C1QBP Complement component 1 Q subcomponent-binding protein, mitochondrial(predicted), Macaca fascicularis

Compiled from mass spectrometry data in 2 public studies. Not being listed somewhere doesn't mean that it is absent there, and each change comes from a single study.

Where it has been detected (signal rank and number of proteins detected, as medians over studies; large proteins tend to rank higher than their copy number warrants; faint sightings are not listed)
  sperm — #790 of 1500 (1 study)
  liver — #2600 of 4300 (1 study)

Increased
  cryopreservation without AFP III vs fresh, in sperm of adult cynomolgus macaques: 2.6× (n=3)